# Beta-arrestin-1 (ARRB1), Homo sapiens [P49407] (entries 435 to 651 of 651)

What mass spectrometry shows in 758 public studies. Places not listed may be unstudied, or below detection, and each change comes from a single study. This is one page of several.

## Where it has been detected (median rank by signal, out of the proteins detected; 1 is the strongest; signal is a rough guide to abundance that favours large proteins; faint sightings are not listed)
bone marrow plasma cells	no. 3800 of 5900 (1 study)
cancer cell lines	no. 4100 of 6900 (2 studies, 3500 to 4800)
iPSC-derived neural cells	no. 4500 of 8300 (1 study)
MM6 cells	no. 3800 of 5900 (1 study)
SK-MEL-2 cells	no. 4500 of 8000 (1 study)
LP-1 cells	no. 4500 of 8100 (1 study)
interventricular septum	no. 3700 of 5400 (1 study)
RKO cells	no. 4000 of 5900 (5 studies, 1500 to 4000)
HEK293 cells	no. 4400 of 7400 (12 studies, middle half 3800 to 4800)
lymphoma cell lines	no. 5000 of 9100 (1 study)
HaCaT cells (Homo sapiens with Human alphaherpesvirus 1)	no. 4000 of 5800 (1 study)
HaCaT cells	no. 4600 of 7700 (2 studies, 4000 to 5300)
iPSC-derived neuronal cells	no. 4700 of 7600 (1 study)
22Rv1 cells	no. 4600 of 7300 (1 study)
foreskin fibroblasts	no. 5100 of 9000 (1 study)
KYSE-270 cells	no. 4900 of 8300 (1 study)
tumor	no. 4300 of 6200 (1 study)
A431 cells	no. 4800 of 7900 (1 study)
SK-MEL-28 cells	no. 5700 of 11000 (1 study)
retinal pigment epithelium	no. 4600 of 7100 (1 study)
BJ-5ta cells	no. 4400 of 6400 (1 study)
1321N1 cells	no. 5800 of 11000 (1 study)
KM12SM cells	no. 4600 of 6700 (1 study)
A-498 cells	no. 4800 of 7400 (1 study)
ARPE-19 cells	no. 5200 of 8300 (1 study)
JJN-3 cells	no. 5300 of 8400 (1 study)
HAP1 cells	no. 5500 of 9000 (2 studies, 5200 to 5800)
NCI-H2030 cells	no. 5200 of 7900 (1 study)
valve interstitial cells	no. 5100 of 7600 (1 study)
LPS141 cells	no. 5700 of 8200 (1 study)
D283 Med cells	no. 6200 of 9600 (1 study)

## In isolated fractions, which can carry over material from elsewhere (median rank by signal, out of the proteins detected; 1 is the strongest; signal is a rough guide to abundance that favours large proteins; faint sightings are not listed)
retina, extracellular vesicles	no. 59 of 1300 (1 study)
platelets, secretome	no. 380 of 1900 (1 study)
MDS-L cells, nucleus	no. 480 of 2400 (1 study)
blood plasma, depleted of abundant proteins	no. 700 of 3000 (3 studies, 440 to 950)
angular gyrus, sarkosyl-insoluble fraction	no. 820 of 4000 (1 study)
seminal plasma, extracellular vesicles	no. 660 of 2200 (1 study)
KG-1a cells, SMA-resistant membranes	no. 770 of 2700 (1 study)
spinal cord, synaptoneurosomes	no. 1300 of 5500 (1 study)

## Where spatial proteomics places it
cytosol	NCI-H2009 cells, HEK293 cells, SGBS adipocytes, SGBS preadipocytes, iNeurons
cytosol, including cytoskeleton	HCC827 cells, NCI-H322 cells

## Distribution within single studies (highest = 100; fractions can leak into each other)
biliary tract cancer cell lines 100, endometrium cancer cell lines 74, breast cancer cell lines 66, large intestine cancer cell lines 64, down to esophagus cancer cell lines 19
HCC1187 cells 100, SK-BR-3 cells 66, HCC70 cells 58, HCC1569 cells 52, down to BT-549 cells 21
HCC1419 cells 100, T47D cells 91, MDA-MB-157 cells 62, MCF7 cells 54, down to CAL-51 cells 28
SUM185PE cells 100, HCC2157 cells 100, MDA-MB-453 cells 71, MDA-MB-468 cells 68, down to BT-549 cells 32
Kupffer cells 100, liver sinusoidal endothelial cells 57, hepatic stellate cells 5
embryoid bodies 100, foreskin fibroblasts 75, embryonic stem cells 57
embryoid bodies 100, embryonic stem cells 47, foreskin fibroblasts 41
ME-1 cells 100, KG-1a cells 71, SET-2 cells 58, KG-1 cells 53, down to RS4;11 cells 3
SK-MEL-1 cells 100, G-361 cells 57, RPMI-7951 cells 37, SK-MEL-3 cells 35, down to A375 cells 23
CCRF-HSB-2 cells 100, RPMI-8402 cells 90, TALL-104 cells 82, NALL-1 cells 80, down to TANOUE cells 13
TT cells 100, KYSE-270 cells 10, SU.86.86 cells 4, COR-L24 cells 3
2102Ep cells 100, embryonic stem cells 48
HUVEC 100, iPSC-derived endothelial cells 82, induced pluripotent stem cells 7
HuH-6 cells 100, PLC/PRF/5 cells 80, Huh7 cells 62, HepG2 cells 44, down to HLF cells 6
MCF7 cells 100, NCI-H1975 cells 81, K562 cells 75, BLM cells 34, down to SK-MEL-147 cells 5
AsPC-1 cells 100, PANC-1 cells 30, HPAC cells 12, SW1990 cells 11, down to Panc 10.05 cells 2
HepG2 cells 100, Jurkat cells 74, K562 cells 56, RKO cells 30, down to A549 cells 11
Huh-6 cells 100, PLC/PRF/5 cells 79, Huh7 cells 62, HepG2 cells 44, down to HLF cells 6
NCI-H1437 cells culture medium 100, NCI-H23 cells culture medium 36, NCI-H1975 cells culture medium 19
IGROV1 cells 100, SK-OV-3 cells 66, OVSAHO cells 62, KURAMOCHI cells 56, down to A2780 cells 8
fractions of neural stem cells: cytosol 100, whole 76, nucleus 37
MOLM-16 cells 100, K562 cells 68, NOMO-1 cells 38

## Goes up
human A673 Ewing sarcoma cells with doxycycline-inducible EWSR1-FLI1 shRNA | doxycycline-induced EWSR1-FLI1 knockdown vs untreated | 1.8× (n=3)
primary B cells isolated from human peripheral blood and cultured | EBV infection (7 days) vs uninfected | 1.7× (n=3)
primary B cells isolated from human peripheral blood and cultured | EBV infection (14 days) vs uninfected | 3.5× (n=3)
primary B cells isolated from human peripheral blood and cultured | EBV infection (28 days) vs uninfected | 3.6× (n=3)
engineered cardiac microtissues from human embryonic stem cell-derived cardiomyocytes and fibroblasts | hESC-macrophage engraftment vs no macrophages, day 3 | 3.4× (n=7)
engineered cardiac microtissues from human embryonic stem cell-derived cardiomyocytes and fibroblasts | hESC-macrophage engraftment vs no macrophages, day 14 | 2.4× (n=9)
human CD4+ T cells infected in vitro with wild-type HIV-1 | tazemetostat vs DMSO, wild-type HIV-1 infection | 1.7× (n=6)
human CHLA-25 Ewing sarcoma cells with doxycycline-inducible EWSR1-ERG shRNA | doxycycline-induced EWSR1-ERG knockdown vs untreated | 2.2× (n=3)
10-week cortical organoids differentiated from human induced pluripotent stem cells vs human induced pluripotent stem cells (UCLiOO017-A-1 line) | cortical organoids (IDMA medium) vs undifferentiated iPSCs | 7.5× (n=3)
10-week cortical organoids differentiated from human induced pluripotent stem cells vs human induced pluripotent stem cells (UCLiOO017-A-1 line) | cortical organoids (BrainPhys medium) vs undifferentiated iPSCs | 6.5× (n=3)
human neural stem cells differentiated in culture for 14 days vs human neural stem cells in culture | 14 days of differentiation (PBS) vs undifferentiated | 1.7× (n=3)
adipocytes differentiated in culture from stromal vascular fraction cells of human subcutaneous adipose tissue | rosiglitazone vs solvent control | 3.1× (n=7)
embryoid bodies differentiated from human hi12 iPSCs vs human hi12 induced pluripotent stem cells | embryoid bodies vs iPSCs | 2.1× (n=3)
embryoid bodies differentiated from human H9 embryonic stem cells vs human H9 embryonic stem cells | embryoid body differentiation vs undifferentiated stem cells | 1.7× (n=3)
embryoid bodies differentiated from human HS980 embryonic stem cells vs human HS980 embryonic stem cells | embryoid body differentiation vs undifferentiated stem cells | 2.1× (n=3)
human H9 embryonic stem cells grown on Matrigel after passage on mouse feeder fibroblasts | DAP5 shRNA knockdown vs non-targeting shRNA | 2.7× (n=4)
human HEK293 cells | AOX expression in COX6B1 knockout vs COX6B1 knockout | 1.6× (n=3)
human HEK293T cells | HBO1 overexpression vs empty vector | quantified only in HBO1 overexpression (n=3)
human induced pluripotent stem cells undergoing hepatogenic differentiation | day 12 of hepatogenic differentiation vs day 0 undifferentiated | 2.5× (n=4)
human induced pluripotent stem cells undergoing hepatogenic differentiation | day 12 of HC3X differentiation vs day 0 undifferentiated | 3.3× (n=4)
hepatic progenitor cells (day 9 of differentiation) derived from human embryonic stem cells | HNF4A DNA-binding domain deletion vs wild type, at day 9 | 2× (n=4)
hepatic progenitor cells (day 9 of differentiation) derived from human embryonic stem cells | HNF4A SUMO consensus motif mutant (K365R, D367A) vs wild type, at day 9 | 2× (n=4)
human HL-60 acute myeloid leukemia cells | venetoclax-azacitidine resistant subline vs parental | 6.5× (n=4)
human HL-60 clone 15 cells | sodium butyrate plus IL-5 (5 days) vs undifferentiated | 1.6× (n=4)
proliferative early-passage human IMR90 lung fibroblasts | DMAG-17 (3 days) vs untreated | 1.9× (n=3)
proliferative early-passage human IMR90 lung fibroblasts | serum starvation (0.01% FBS, 1 day) vs complete medium | 3× (n=3)
human hiPSC-derived Ngn2-induced neurons vs human hiPSCs | Ngn2-induced neurons (18 days) vs hiPSCs | 82× (n=2)
H9 human embryonic stem cells differentiating into induced neurons by NGN2 induction | day 8 vs day 0 of neuronal differentiation | 1.3× (n=2)
H9 human embryonic stem cells differentiating into induced neurons by NGN2 induction | day 10 vs day 0 of neuronal differentiation | 1.6× (n=2)
H9 human embryonic stem cells differentiating into induced neurons by NGN2 induction | day 12 vs day 0 of neuronal differentiation | 2.1× (n=2)
human iPSC-derived cells carrying doxycycline-inducible NGN2, cultured feeder-free | day 7 of neuronal induction vs undifferentiated iPSCs | 1.6× (n=3)
human iPSC-derived cells carrying doxycycline-inducible NGN2, cultured feeder-free | day 14 of neuronal induction vs undifferentiated iPSCs | 2× (n=3)
human iPSC-derived endothelial cells vs human induced pluripotent stem cells | iPSC-derived endothelial cells (day 21) vs undifferentiated iPSCs | 9.5× (n=3)
human induced pluripotent stem cells differentiated into keratinocytes in culture | day 17 of differentiation vs day 0 | 5.7× (n=5)
human KOLF2.1J iPSCs differentiated into neurons in culture | day 10 of neuronal differentiation vs undifferentiated iPSCs | 2.2× (n=5)
human KOLF2.1J iPSCs differentiated into neurons in culture | day 14 of neuronal differentiation vs undifferentiated iPSCs | 4× (n=5)
human KOLF2.1J iPSCs differentiated into neurons in culture | day 21 of neuronal differentiation vs undifferentiated iPSCs | 6.3× (n=5)
human KOLF2.1J iPSCs differentiated into neurons in culture | day 28 of neuronal differentiation vs undifferentiated iPSCs | 6× (n=5)
human Ff-I01 iPSCs differentiated into hepatocyte-like cells in 2D culture | day 4 of differentiation vs day 0 iPSCs | 17× (n=2)
human Ff-I01 iPSCs differentiated into hepatocyte-like cells in 2D culture | day 7 of differentiation vs day 0 iPSCs | 8.8× (n=3)
human Ff-I01 iPSCs differentiated into hepatocyte-like cells in 2D culture | day 9 of differentiation vs day 0 iPSCs | 6.8× (n=3)
human Ff-I01 iPSCs differentiated into hepatocyte-like cells in 2D culture | day 11 of differentiation vs day 0 iPSCs | 4.2× (n=3); this study has 3 more such comparisons
human K562 cells with SNORD98 gene inactivated | PMA vs untreated, in SNORD98-inactivated cells | 1.8× (n=4)
lysosomes isolated by Lyso-IP from human K562 CRISPRi cells (total lysosomal extract) | ATP6V1E1 knockdown vs non-targeting control | 1.5× (n=3)
human KGN granulosa tumor cells | 50 µM forskolin (24 h) vs ethanol solvent control | 1.7× (n=3)
immortalized human KM155C25 skeletal muscle satellite cells | differentiation day 1 (24 h) vs proliferating myoblasts (day -1) | 1.4× (n=3)
immortalized human KM155C25 skeletal muscle satellite cells | differentiation day 2 (48 h) vs proliferating myoblasts (day -1) | 1.4× (n=3)
RIPA-insoluble protein fraction of human liver tissue | severe alcohol-related hepatitis vs alcohol-related cirrhosis | 2.8× (n=11)
human LNCaP cells grown in charcoal-stripped serum medium | 10 nM R1881 vs ethanol vehicle | 1.6× (n=3)
human LUHMES cells differentiated towards neurons in culture | day 15 of differentiation vs day 0, wild type | 3.7× (n=3)
human MCF7 breast cancer cells | STARD7 shRNA knockdown vs control shRNA | 1.6× (n=3)
human MCF7 breast cancer cells | tamoxifen-resistant (TAMR) vs parental, both serum-starved and unstimulated | 1.6× (n=3)
human MCF7 breast cancer cells | long-term estrogen-deprived (LTED) cells in their own estrogen-free medium vs parental cells in normal medium | 1.6× (n=3)
human MCF7 breast cancer cells | tamoxifen-resistant (TAMR) cells with 4-hydroxytamoxifen vs parental cells in normal medium | 1.8× (n=3)
human MCF7 breast cancer cells | long-term estrogen deprivation vs parental regular medium | 1.6× (n=3)
human MDA-MB-231 triple-negative breast cancer cells | cisplatin-resistant vs cisplatin-sensitive | 1.7× (n=3)
human MDA-MB-231 breast cancer cells | palbociclib (7 days) vs DMSO, in serum-containing medium | 1.5× (n=2)
human MHH-ES-1 Ewing sarcoma cells with doxycycline-inducible EWSR1-FLI1 shRNA | doxycycline-induced EWSR1-FLI1 knockdown vs untreated | 2× (n=3)
human OCI-Ly18 diffuse large B cell lymphoma cells | DOT1L inhibitor plus EZH2 inhibitor vs DMSO | quantified only in Combination (n=4)
human OCI-Ly8 diffuse large B cell lymphoma cells | DOT1L inhibitor vs DMSO | 1.6× (n=4)
human OCI-Ly8 diffuse large B cell lymphoma cells | EZH2 inhibitor vs DMSO | 1.6× (n=4)
human OCI-Ly8 diffuse large B cell lymphoma cells | DOT1L inhibitor plus EZH2 inhibitor vs DMSO | 2× (n=4)
human OE33 oesophageal adenocarcinoma cells | radioresistant OE33R vs parental radiosensitive OE33P | 1.7× (n=4)
human OV231 ovarian cancer cells | wheldone (1 µM, 24 h) vs DMSO | 1.6× (n=3)
human RD-ES Ewing sarcoma cells with doxycycline-inducible EWSR1-FLI1 shRNA | doxycycline-induced EWSR1-FLI1 knockdown vs untreated | 1.7× (n=3)
human SH-SY5Y neuroblastoma cells | FT671 vs DMSO, undifferentiated | 1.7× (n=3)
human SK-ES-1 Ewing sarcoma cells with doxycycline-inducible EWSR1-FLI1 shRNA | doxycycline-induced EWSR1-FLI1 knockdown vs untreated | 1.6× (n=3)
human SUM159 breast cancer cells | MZ1-resistant vs parental | 1.8× (n=4)
intact dorsal forebrain-enriched telencephalic organoids grown from human H9 embryonic stem cells | day 90 vs day 60 | 1.5× (n=3)
laser-microdissected grey matter of temporal cortex from human post-mortem brain | semantic dementia vs non-demented controls | 2× (n=22)
post-mortem middle temporal lobe grey matter from human donors | early-onset Alzheimer's disease vs age-matched cognitively unimpaired younger controls | 2.1× (n=11)
post-mortem middle temporal lobe grey matter from human donors | late-onset Alzheimer's disease vs age-matched cognitively unimpaired older controls | 1.6× (n=31)
PMA-differentiated human THP-1 macrophages vs human THP-1 cells | PMA-differentiated M0 macrophages vs undifferentiated THP-1 monocytes | 2.5× (n=3)
tissue-engineered human veins | reconditioning with whole blood vs decellularized | 1.4× (n=15)
human WI-38 fibroblast cells | aging vs control | 1.6×

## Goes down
extracellular vesicles isolated from human amniotic fluid | term vs second trimester gestation | 2× (n=6)
human ASC/TERT1 adipose-derived mesenchymal stem cells carrying a control shRNA vector | osteogenic induction for 14 days vs growth medium (day 0), control shRNA cells | 1.6× (n=3)
sorted CD14++CD16- classical blood monocytes of adults | ARDS vs healthy control | 2.9× (n=4)
human Calu-3 lung adenocarcinoma cells | ancestral SARS-CoV-2 (7 days) vs not infected | 1.3× (n=3)
human Calu-3 lung adenocarcinoma cells | alpha variant SARS-CoV-2 (7 days) vs not infected | 1.4× (n=3)
human pluripotent stem cell-derived cardiac organoids (DM-matured) with corrected DSP gene | INCB054329 vs vehicle in DSP-corrected organoids | 1.8× (n=4)
formalin-fixed paraffin-embedded tissue from colorectal cancer patients | primary colorectal cancer tumour vs normal colon tissue | 1.5× (n=16)
conditioned medium of human DiFi colorectal cancer cells | 3D bioreactor vs 2D plate culture, exomeres | quantified only in Exomere 2D (n=3)
conditioned medium of human DiFi colorectal cancer cells | 3D bioreactor vs 2D plate culture, supermeres | quantified only in Supermere 2D (n=3)
FACS-sorted erythroid cells from in vitro differentiation of human CD34+ hematopoietic stem and progenitor cells | orthochromatic stage vs polychromatophilic stage | 3.1× (n=4)
human GSC456 glioblastoma stem cells | YRDC knockdown vs control knockdown, both in high threonine medium | 1.3× (n=4)
human HCC827 lung adenocarcinoma cells | gefitinib-resistant HCC827/GR vs parental HCC827 | 1.7× (n=3)
human HCCLM3 hepatocellular carcinoma cells | TGFB1 (10 ng/mL, 48 h) vs untreated | 1.8× (n=3)
human HT-1080 cells | NCGC-6782 (1 µM, 24 h) vs DMSO | 2.9× (n=4)
H9 human embryonic stem cells differentiating into induced neurons by NGN2 induction | day 2 vs day 0 of neuronal differentiation | 1.4× (n=2)
H9 human embryonic stem cells differentiating into induced neurons by NGN2 induction | day 4 vs day 0 of neuronal differentiation | 1.6× (n=2)
human induced pluripotent stem cells 201B7 vs human dermal fibroblasts HDF1388 in culture | iPSC 201B7 vs parental dermal fibroblasts | 3.2× (n=3)
human induced pluripotent stem cells differentiated into keratinocytes in culture | passage 0 vs day 17 of differentiation | 1.7× (n=5)
human NGN3-inducible iPSC-derived neurons (NGN3m line) differentiated in culture | day 1 vs day 0 of doxycycline-induced NGN3 differentiation | 1.8× (n=3)
human NGN3-inducible iPSC-derived neurons (NGN3m line) differentiated in culture | day 3 vs day 0 of doxycycline-induced NGN3 differentiation | 4× (n=3)
human NGN3-inducible iPSC-derived neurons (NGN3m line) differentiated in culture | day 5 vs day 0 of doxycycline-induced NGN3 differentiation | 3.8× (n=3)
human K562 chronic myeloid leukemia cells and their imatinib-resistant derivative ImR | imatinib-resistant ImR vs parental K562, both drug-free | 1.4× (n=4)
liver tissue from patients with hepatocellular carcinoma | hepatocellular carcinoma tumor vs adjacent non-tumor tissue | 1.7× (n=124)
lung tissue biopsies from adult patients | idiopathic pulmonary fibrosis vs control | 1.8× (n=11)
lung tissue of non-small cell lung cancer patients | lung tumor vs normal tumor-adjacent tissue | 2.5× (n=25)
airway cells laser-microdissected from human lung tissue sections | fibrotic honeycomb airways vs non-fibrotic control airways | 1.9× (n=6)
early-stage non-small cell lung cancer tumours | squamous cell carcinoma vs adenocarcinoma | 1.6× (n=32)
primary non-small cell lung tumours from patients | squamous cell carcinoma vs adenocarcinoma | 3× (n=24)
human MCF-7 breast cancer cells | FGF2 (24 h) vs control | 1.6× (n=3)
human MCF-7 breast cancer cells | FGF4 (24 h) vs control | 1.6× (n=3)
human MDA-MB-231 breast cancer cells | CX-5461 (18 h) vs untreated | 1.6× (n=5)
human MDA-MB-231 breast cancer cells | BMH-21 (18 h) vs untreated | 1.6× (n=5)
human MDA-MB-231 triple-negative breast cancer cells | TR-57 (150 nM, 48 h) vs DMSO vehicle | 4.8× (n=11)
mitochondria isolated from COX4I1-knockout human MOLM-13 leukemia cells | wild-type COX4I1 cDNA vs empty vector | 1.6× (n=3)
primary human myotubes differentiated in culture from skeletal muscle myoblasts in serum-free medium | IGF1 supplementation vs none, day 10 of differentiation | 1.6× (n=4)
human PaTu-8902 pancreatic cancer cells | 500 nM brequinar (7 days) vs DMSO | 1.4× (n=3)
human PaTu-8902 pancreatic cancer cells | 5 uM brequinar (7 days) vs DMSO | 2.5× (n=3)
in vitro differentiated human SGBS adipocytes | 10 µM TBBPA vs DMSO (8 days) | 3.3× (n=4)
in vitro differentiated human SGBS adipocytes | 10 µM TCBPA vs DMSO (8 days) | 2.6× (n=4)
human SH-SY5Y neuroblastoma cells | differentiation for 10 days vs undifferentiated, wild type | 1.7× (n=3)
in vitro stimulated primary human T cells | chronic vs acute stimulation at day 6 | 3.1× (n=3)
in vitro stimulated primary human T cells | chronic vs acute stimulation at day 8 | 4× (n=3)
human naive pluripotent stem cells differentiated in 2D culture toward trophectoderm | 2% DMSO vs N2B27 medium without DMSO | 2.1×
human UM-Chor1 chordoma cells expressing Cas9 | TBXT-inhibiting DARPin D4 vs control DARPin E3_5, both with non-targeting sgRNA | 1.6× (n=3)

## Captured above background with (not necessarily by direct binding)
pull-downs with NeutrAvidin beads from lysates of human bone marrow stromal cells | ppsHA pull-down vs biotin alone | quantified only in ppsHA (n=5)
streptavidin pull-downs of cell-surface proximity-labelled human MEL562 melanoma cells | TLR7 probe vs IgG control | 12× (n=3)
nucleic acid affinity pull-downs from lysates of human THP-1 cells | poly(I:C) vs poly(C) | quantified only in poly(I:C) (n=4)

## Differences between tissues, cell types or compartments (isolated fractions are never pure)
Homo sapiens | embryonal carcinoma cells vs foreskin fibroblasts | quantified only in EC cells (n=3)
archival FFPE triple-negative breast cancer tissue, laser-microdissected cellular neighborhoods | immune-enriched vs tumor-enriched cellular neighborhood | 3.1× higher (n=4)
Homo sapiens CD4+ T cells | nucleus vs cytosol, resting cells | 2.2× lower (n=3)
Homo sapiens CD4+ T cells | membrane/organelle fraction vs cytosol, resting cells | 1.9× lower (n=3)
Homo sapiens | CD8+ T cells vs B cells | quantified only in CD8 T cells (n=4)
cortical brain tissue of healthy adult humans | isolated cerebral vessels vs bulk cortical tissue | 4.5× lower (n=4)
Homo sapiens | embryonic stem cells vs foreskin fibroblasts | quantified only in hESCs (n=3)
laser-capture microdissected formalin-fixed lung tissue from humans | fibroblastic foci vs IPF alveoli | 28× higher (n=12)
Homo sapiens | immortalized HCMEC/D3 cells vs primary HBMVEC | 19× lower (n=3)
Homo sapiens | HLE cells vs PH5CH hepatocytes | 2.3× lower (n=3)
Homo sapiens | HUVECs vs iPSCs | 12× higher (n=3)
Homo sapiens | hiPS cells vs HEK293 cells, both carrying inducible KRAB-dCas9 | 38× higher (n=3)
Homo sapiens | KURAMOCHI vs NIHOVCAR3 cells | 1.7× higher (n=6)
Homo sapiens | MCF-7 vs HEK293 cells | 11× higher (n=3)
Homo sapiens | monocytes vs CD8+ T cells | 3.9× higher (n=4)
human neural stem cells | nucleus vs whole cell input | 1.7× lower (n=4)
human neural stem cells | nucleus vs cytosol | 2.4× lower (n=4)
Homo sapiens | hSYN1::dTomato+ neurons vs SOX2::EGFP+ progenitors at day 40 | 2.9× higher (n=3)
Homo sapiens | hSYN1::dTomato+ neurons vs SOX2::EGFP+ progenitors at day 60 | 2.6× higher (n=3)
Homo sapiens | hSYN1::dTomato+ neurons vs SOX2::EGFP+ progenitors at day 90 | 2.4× higher (n=3)
Homo sapiens | hSYN1::dTomato+ neurons vs SOX2::EGFP+ progenitors at day 120 | 3.1× higher (n=3)
Homo sapiens | islets vs exocrine tissue, non-pregnant | 1.9× lower (n=6)
Homo sapiens | regulatory T cells vs conventional CD4+ T cells | 1.9× lower (n=3)

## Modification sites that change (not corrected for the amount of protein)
S412 phosphorylation (P49407): washed blood platelets from healthy adult volunteers | CRP-XL (10 µg/ml, 5 min) vs resting | 1.3× lower (n=5)
S412 phosphorylation (P49407): human OVCAR-8 ovarian cancer cells | brigatinib (2.5 µM, 24 h) vs untreated | 1.4× higher (n=3)
S412 phosphorylation (P49407): human RPE1 epithelial cells | DYRK1B-SFB overexpression (doxycycline, 36 h) vs DYRK1B control line | 2.6× lower (n=2)
S412 phosphorylation (P49407): differentiated human SGBS adipocytes at day 12 | 2 µM rosiglitazone vs solvent control | 7.6× higher (n=4)
S412 phosphorylation (P49407): human SW837 colorectal cancer cells | MRTX1257 (24 h) vs DMSO | 1.3× higher (n=4)
T370 phosphorylation (P49407): washed blood platelets from healthy adult volunteers | CRP-XL (10 µg/ml, 5 min) vs resting | 1.7× higher (n=5)
T381 phosphorylation (P49407): human OVCAR5 ovarian cancer cells | cisplatin for 24 h vs untreated, V5 control cells | 5.2× lower (n=4)
T410 phosphorylation (P49407): human pluripotent stem cells differentiating into cerebral organoids | 1 day vs 0 min of differentiation | 1.4× lower (n=4)
T410 phosphorylation (P49407): human pluripotent stem cells differentiating into cerebral organoids | 4 days vs 0 min of differentiation | 1.6× lower (n=4)